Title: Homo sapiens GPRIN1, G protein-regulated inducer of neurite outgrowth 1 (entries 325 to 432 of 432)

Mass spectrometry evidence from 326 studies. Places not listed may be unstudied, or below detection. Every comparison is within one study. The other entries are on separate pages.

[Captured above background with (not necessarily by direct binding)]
- BirA-alpha-catenin pull-down vs BirA empty vector — streptavidin pull-downs from human HLF hepatocellular carcinoma cells expressing doxycycline-induced BirA-tagged proteins — quantified only in BirA-CTNNA1 (n=3)
- BirA*-KRasG12V pull-down vs BirA* alone, cells on plastic dishes — streptavidin pull-downs from a human pancreatic cell line (KP4, Suit-2 or h6c7) expressing BirA* constructs — quantified only in KRas plastic (n=3)
- TRF2 ChIP vs IgG ChIP — anti-telomere-factor ChIP pull-downs of crosslinked chromatin from human U2OS cells — quantified only in TRF2 ChIP (n=4)
- TRF2 ChIP vs IgG ChIP — anti-TRF2 ChIP from crosslinked human U2OS cells vs anti-IgG ChIP from crosslinked human U2OS cells — quantified only in TRF2 ChIP (n=4)
- FRS2-APEX2 pull-down vs FRS2-mNeonGreen no-APEX control, in serum-free medium — streptavidin pull-downs of biotin-phenol-labeled proteins from human UW228 medulloblastoma cells expressing FRS2 fusions — quantified only in APEX2 serum-free (n=3)

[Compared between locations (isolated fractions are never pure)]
- density fraction 4 (endo-lysosomal-enriched EVs) vs fraction 1 (plasma membrane-enriched EVs) — extracellular vesicles isolated by density gradient from postmortem brain tissue of individuals with Alzheimer's disease — 2.1-fold lower (n=8)
- density fraction 8 vs fraction 1 — extracellular vesicles isolated by density gradient from postmortem brain tissue of individuals with Alzheimer's disease — 3.9-fold lower (n=5)
- membrane/organelle fraction vs cytosol, resting cells — Homo sapiens CD4+ T cells — 2.1-fold higher (n=3)
- isolated cerebral vessels vs bulk cortical tissue — cortical brain tissue of healthy adult humans — 12-fold lower (n=4)
- HT-29 cells vs iPSCs — Homo sapiens — 2.4-fold lower (n=3)
- neurites vs somata, wild-type ZNF804A — Homo sapiens iPSC-derived cortical neurons — 1.9-fold higher (n=5)
- RKO cells vs iPSCs — Homo sapiens — 1.8-fold higher (n=3)

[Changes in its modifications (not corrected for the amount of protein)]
- K660 acetylation (Q7Z2K8): MS-275 (3 µM, 24 h) vs untreated — human HAP1 cells — 1.4-fold higher (n=3)
- K660 acetylation (Q7Z2K8): HDAC2 knockout with catalytically inactive HDAC2 vs wild type — human HAP1 cells — 1.6-fold higher (n=3)
- S100 phosphorylation (Q7Z2K8): copanlisib plus subasumstat (24 h) vs vehicle control (24 h) — human pancreatic ductal adenocarcinoma cells — 1.6-fold lower (n=3)
- S104 phosphorylation (Q7Z2K8): hypoxia and glucose deprivation vs normoxia and glucose-replete — human 5637 bladder cancer cells — quantified only in 5637 normoxia (n=3)
- S104 phosphorylation (Q7Z2K8): 10% serum (10 min) vs untreated — human cardiac myocytes (HCM) in culture — 13-fold lower (n=4)
- S104 phosphorylation (Q7Z2K8): 10% serum (10 min) vs untreated — human DLD-1 cells — 4.8-fold lower (n=4)
- S104 phosphorylation (Q7Z2K8): 10% serum (10 min) vs untreated — human HaCaT cells — 21-fold lower (n=4)
- S104 phosphorylation (Q7Z2K8): 10% serum (10 min) vs untreated — human ML-1 cells — 2.9-fold lower (n=4)
- S104 phosphorylation (Q7Z2K8): copanlisib plus subasumstat (24 h) vs vehicle control (24 h) — human pancreatic ductal adenocarcinoma cells — 1.5-fold lower (n=3)
- S116 phosphorylation (Q7Z2K8): vvDD-IL2 vaccinia virus infection vs mock — human PANC-1 pancreatic carcinoma cells — 1.3-fold lower (n=4)
- S116 phosphorylation (Q7Z2K8): copanlisib (24 h) vs vehicle control (24 h) — human pancreatic ductal adenocarcinoma cells — 2-fold lower (n=3)
- S116 phosphorylation (Q7Z2K8): copanlisib plus subasumstat (24 h) vs vehicle control (24 h) — human pancreatic ductal adenocarcinoma cells — 2.1-fold lower (n=3)
- S165 phosphorylation (Q7Z2K8): MRTX1257 (24 h) vs DMSO — human MIA PaCa-2 pancreatic cancer cells — 1.4-fold lower (n=4)
- S165 phosphorylation (Q7Z2K8): 10% serum (10 min) vs untreated — human MIA PaCa-2 cells — 15-fold lower (n=4)
- S229 phosphorylation (Q7Z2K8): hypoxia and glucose deprivation vs normoxia and glucose-replete — human 5637 bladder cancer cells — 3.1-fold lower (n=3)
- S229 phosphorylation (Q7Z2K8): 30 min anti-IgM stimulation vs unstimulated, both with DMSO solvent — human BL-2 Burkitt lymphoma cells — 1.5-fold lower (n=2)
- S229 phosphorylation (Q7Z2K8): copanlisib (24 h) vs vehicle control (24 h) — human pancreatic ductal adenocarcinoma cells — 3.5-fold lower (n=3)
- S229 phosphorylation (Q7Z2K8): copanlisib plus subasumstat (24 h) vs vehicle control (24 h) — human pancreatic ductal adenocarcinoma cells — 4-fold lower (n=3)
- S237 phosphorylation (Q7Z2K8): 30 min anti-IgM stimulation vs unstimulated, both with DMSO solvent — human BL-2 Burkitt lymphoma cells — 2.3-fold higher (n=2)
- S277 phosphorylation (Q7Z2K8): copanlisib plus subasumstat (24 h) vs vehicle control (24 h) — human pancreatic ductal adenocarcinoma cells — 1.8-fold lower (n=3)
- S389 phosphorylation (Q7Z2K8): 10% serum (10 min) vs untreated — human HaCaT cells — 14-fold lower (n=4)
- S389 phosphorylation (Q7Z2K8): copanlisib plus subasumstat (24 h) vs vehicle control (24 h) — human pancreatic ductal adenocarcinoma cells — 2.1-fold lower (n=3)
- S436 phosphorylation (Q7Z2K8): 30 min anti-IgM stimulation vs unstimulated, both with DMSO solvent — human BL-2 Burkitt lymphoma cells — 2.3-fold higher (n=2)
- S436 phosphorylation (Q7Z2K8): 10% serum (10 min) vs untreated — human HaCaT cells — 3.9-fold higher (n=4)
- S452 phosphorylation (Q7Z2K8): 30 min anti-IgM stimulation vs unstimulated, both with DMSO solvent — human BL-2 Burkitt lymphoma cells — 1.5-fold lower (n=2)
- S452 phosphorylation (Q7Z2K8): 10% serum (10 min) vs untreated — human HaCaT cells — 3.1-fold lower (n=4)
- S452 phosphorylation (Q7Z2K8): MRTX1257 (24 h) vs DMSO — human MIA PaCa-2 pancreatic cancer cells — 1.8-fold lower (n=4)
- S452 phosphorylation (Q7Z2K8): 4 days vs 0 min of differentiation — human pluripotent stem cells differentiating into cerebral organoids — 1.6-fold lower (n=4)
- S452 phosphorylation (Q7Z2K8): 8 days vs 0 min of differentiation — human pluripotent stem cells differentiating into cerebral organoids — 1.6-fold higher (n=4)
- S471 phosphorylation (Q7Z2K8): 30 min anti-IgM stimulation vs unstimulated, both with DMSO solvent — human BL-2 Burkitt lymphoma cells — 2.7-fold higher (n=2)
- S507 phosphorylation (Q7Z2K8): vvDD-IL2 vaccinia virus infection vs mock — human PANC-1 pancreatic carcinoma cells — 1.6-fold lower (n=4)
- S571 phosphorylation (Q7Z2K8): vvDD-IL2 vaccinia virus infection vs mock — human PANC-1 pancreatic carcinoma cells — 1.3-fold higher (n=4)
- S615 phosphorylation (Q7Z2K8): CT45 siRNA vs control siRNA, untreated — human 59M ovarian cancer cells — 1.9-fold lower (n=4)
- S615 phosphorylation (Q7Z2K8): CT45 siRNA vs control siRNA, carboplatin — human 59M ovarian cancer cells — quantified only in siCtrl carboplatin (n=4)
- S615 phosphorylation (Q7Z2K8): 30 min anti-IgM stimulation vs unstimulated, both with DMSO solvent — human BL-2 Burkitt lymphoma cells — 1.7-fold lower (n=2)
- S615 phosphorylation (Q7Z2K8): cisplatin for 24 h vs untreated, V5 control cells — human OVCAR5 ovarian cancer cells — 1.8-fold lower (n=4)
- S615 phosphorylation (Q7Z2K8): cisplatin for 24 h vs untreated, V5-CT45 cells — human OVCAR5 ovarian cancer cells — 3-fold lower (n=4)
- S615 phosphorylation (Q7Z2K8): brigatinib (2.5 µM, 24 h) vs untreated — human OVCAR-8 ovarian cancer cells — 1.6-fold higher (n=3)
- S64 phosphorylation (Q7Z2K8): 10% serum (10 min) vs untreated — human DLD-1 cells — 2.1-fold lower (n=4)
- S64 phosphorylation (Q7Z2K8): 10% serum (10 min) vs untreated — human HaCaT cells — 4.4-fold lower (n=4)
- S64 phosphorylation (Q7Z2K8): kinase-dead DYRK1A(K188R)-SFB vs wild-type DYRK1A-SFB overexpression — human RPE-1 retinal pigment epithelial cells — 1.5-fold higher (n=4)
- S64 phosphorylation (Q7Z2K8): 8 days vs 0 min of differentiation — human pluripotent stem cells differentiating into cerebral organoids — 1.6-fold higher (n=4)
- S704 phosphorylation (Q7Z2K8): SARS-CoV-2 infection (24 h) vs mock — human A549-ACE2 cells — 2.2-fold lower (n=3)
- S704 phosphorylation (Q7Z2K8): 30 min anti-IgM stimulation vs unstimulated, both with DMSO solvent — human BL-2 Burkitt lymphoma cells — 2.5-fold lower (n=2)
- S704 phosphorylation (Q7Z2K8): MRTX1257 (72 h) vs DMSO — human NCI-H358 lung cancer cells — 1.4-fold higher (n=4)
- S704 phosphorylation (Q7Z2K8): USP7 inhibitor (2 h) vs untreated — human retinal pigment epithelial cells — 2.1-fold lower (n=3)
- S704 phosphorylation (Q7Z2K8): USP7 inhibitor (4 h) vs untreated — human retinal pigment epithelial cells — 1.9-fold lower (n=2)
- S704 phosphorylation (Q7Z2K8): 4 days vs 0 min of differentiation — human pluripotent stem cells differentiating into cerebral organoids — 1.5-fold lower (n=4)
- S704 phosphorylation (Q7Z2K8): LB-100 (4 µM, 12 h) vs untreated — human SW-480 colorectal adenocarcinoma cells — 1.8-fold lower (n=4)
- S714 phosphorylation (Q7Z2K8): copanlisib plus subasumstat (24 h) vs vehicle control (24 h) — human pancreatic ductal adenocarcinoma cells — 2-fold lower (n=3)
- S714 phosphorylation (Q7Z2K8): DYRK1B-SFB overexpression (doxycycline, 36 h) vs DYRK1B control line — human RPE1 epithelial cells — 1.4-fold higher (n=2)
- S73 phosphorylation (Q7Z2K8): MRTX1257 (24 h) vs DMSO — human NCI-H358 lung cancer cells — 1.5-fold lower (n=4)
- S73 phosphorylation (Q7Z2K8): MRTX1257 (24 h) vs DMSO — human MIA PaCa-2 pancreatic cancer cells — 2-fold lower (n=4)
- S73 phosphorylation (Q7Z2K8): USP7 inhibitor (4 h) vs untreated — human retinal pigment epithelial cells — 1.4-fold lower (n=2)
- S73 phosphorylation (Q7Z2K8): DYRK1B-SFB overexpression (doxycycline, 36 h) vs DYRK1B control line — human RPE1 epithelial cells — 1.3-fold lower (n=2)
- S734 phosphorylation (Q7Z2K8): vvDD-IL2 vaccinia virus infection vs mock — human PANC-1 pancreatic carcinoma cells — 1.5-fold higher (n=4)
- S737 phosphorylation (Q7Z2K8): 8 days vs 0 min of differentiation — human pluripotent stem cells differentiating into cerebral organoids — 1.7-fold higher (n=4)
- S744 phosphorylation (Q7Z2K8): vvDD-IL2 vaccinia virus infection vs mock — human PANC-1 pancreatic carcinoma cells — 1.3-fold higher (n=4)
- S744 phosphorylation (Q7Z2K8): USP7 inhibitor (2 h) vs untreated — human retinal pigment epithelial cells — 1.5-fold lower (n=3)
- S744 phosphorylation (Q7Z2K8): USP7 inhibitor (4 h) vs untreated — human retinal pigment epithelial cells — 1.7-fold lower (n=2)
- S75 phosphorylation (Q7Z2K8): cisplatin for 24 h vs untreated, V5 control cells — human OVCAR5 ovarian cancer cells — 1.5-fold higher (n=4)
- S75 phosphorylation (Q7Z2K8): copanlisib (24 h) vs vehicle control (24 h) — human pancreatic ductal adenocarcinoma cells — 1.9-fold lower (n=3)
- S75 phosphorylation (Q7Z2K8): copanlisib plus subasumstat (24 h) vs vehicle control (24 h) — human pancreatic ductal adenocarcinoma cells — 2.4-fold lower (n=3)
- S75 phosphorylation (Q7Z2K8): DYRK1A(WT)-SFB overexpression vs parental — human RPE-1 retinal pigment epithelial cells — 1.8-fold lower (n=4)
- S75 phosphorylation (Q7Z2K8): kinase-dead DYRK1A(K188R)-SFB vs wild-type DYRK1A-SFB overexpression — human RPE-1 retinal pigment epithelial cells — 1.8-fold higher (n=4)
- S776 phosphorylation (Q7Z2K8): 30 min anti-IgM stimulation vs unstimulated, both with DMSO solvent — human BL-2 Burkitt lymphoma cells — 2.3-fold higher (n=2)
- S776 phosphorylation (Q7Z2K8): 10% serum (10 min) vs untreated — human BT-474 cells — 2.2-fold higher (n=4)
- S776 phosphorylation (Q7Z2K8): 10% serum (10 min) vs untreated — human cardiac myocytes (HCM) in culture — 2.5-fold higher (n=4)
- S776 phosphorylation (Q7Z2K8): 10% serum (10 min) vs untreated — human DLD-1 cells — 3.9-fold higher (n=4)
- S799 phosphorylation (Q7Z2K8): 10% serum (10 min) vs untreated — human cardiac myocytes (HCM) in culture — 3.9-fold higher (n=4)
- S799 phosphorylation (Q7Z2K8): 10% serum (10 min) vs untreated — human DLD-1 cells — 3-fold higher (n=4)
- S799 phosphorylation (Q7Z2K8): 10% serum (10 min) vs untreated — human HaCaT cells — 17-fold higher (n=4)
- S850 phosphorylation (Q7Z2K8): okadaic acid vs untreated — human retinal pigment epithelial cells — 1.3-fold lower (n=3)
- S850 phosphorylation (Q7Z2K8): 8 days vs 0 min of differentiation — human pluripotent stem cells differentiating into cerebral organoids — 1.7-fold higher (n=4)
- S862 phosphorylation (Q7Z2K8): 10% serum (10 min) vs untreated — human cardiac myocytes (HCM) in culture — 2.8-fold higher (n=4)
- S862 phosphorylation (Q7Z2K8): 10% serum (10 min) vs untreated — human DLD-1 cells — 29-fold higher (n=4)
- S895 phosphorylation (Q7Z2K8): 10% serum (10 min) vs untreated — human cardiac myocytes (HCM) in culture — 2.1-fold higher (n=4)
- S895 phosphorylation (Q7Z2K8): 10% serum (10 min) vs untreated — human HaCaT cells — 2.5-fold lower (n=4)
- S895 phosphorylation (Q7Z2K8): 8 days vs 0 min of differentiation — human pluripotent stem cells differentiating into cerebral organoids — 4.6-fold higher (n=4)
- S895 phosphorylation (Q7Z2K8): hypoxia and glucose deprivation vs normoxia and glucose-replete — human T24 bladder cancer cells — 2.4-fold higher (n=3)
- S914 phosphorylation (Q7Z2K8): brigatinib (2.5 µM, 24 h) vs untreated — human OVCAR-8 ovarian cancer cells — 1.5-fold lower (n=3)
- S95 phosphorylation (Q7Z2K8): 10% serum (10 min) vs untreated — human cardiac myocytes (HCM) in culture — 1.8-fold lower (n=4)
- T120 phosphorylation (Q7Z2K8): 10% serum (10 min) vs untreated — human BT-474 cells — 3.2-fold lower (n=4)
- T120 phosphorylation (Q7Z2K8): MRTX1257 (24 h) vs DMSO — human MIA PaCa-2 pancreatic cancer cells — 1.4-fold lower (n=4)
- T120 phosphorylation (Q7Z2K8): vvDD-IL2 vaccinia virus infection vs mock — human PANC-1 pancreatic carcinoma cells — 1.4-fold lower (n=4)
- T120 phosphorylation (Q7Z2K8): copanlisib (24 h) vs vehicle control (24 h) — human pancreatic ductal adenocarcinoma cells — 2.5-fold lower (n=3)
- T120 phosphorylation (Q7Z2K8): copanlisib plus subasumstat (24 h) vs vehicle control (24 h) — human pancreatic ductal adenocarcinoma cells — 2.7-fold lower (n=3)
- T25 phosphorylation (Q7Z2K8): 10% serum (10 min) vs untreated — human cardiac myocytes (HCM) in culture — 2.4-fold lower (n=4)
- T25 phosphorylation (Q7Z2K8): 10% serum (10 min) vs untreated — human DLD-1 cells — 2.4-fold lower (n=4)
- T618 phosphorylation (Q7Z2K8): 8 days vs 0 min of differentiation — human pluripotent stem cells differentiating into cerebral organoids — 1.4-fold higher (n=4)
- T877 phosphorylation (Q7Z2K8): 10% serum (10 min) vs untreated — human BT-474 cells — 3.1-fold higher (n=4)
- T877 phosphorylation (Q7Z2K8): 10% serum (10 min) vs untreated — human cardiac myocytes (HCM) in culture — 2.7-fold higher (n=4)
- T877 phosphorylation (Q7Z2K8): 10% serum (10 min) vs untreated — human DLD-1 cells — 120-fold higher (n=4)
- T877 phosphorylation (Q7Z2K8): 10% serum (10 min) vs untreated — human ML-1 cells — 2.8-fold higher (n=4)
- T877 phosphorylation (Q7Z2K8): vvDD-IL2 vaccinia virus infection vs mock — human PANC-1 pancreatic carcinoma cells — 1.4-fold higher (n=4)
- T877 phosphorylation (Q7Z2K8): trametinib (1 µM, 2 h) vs DMSO — human WM239a melanoma cells stably expressing BRAF V600E — 3.7-fold lower (n=4)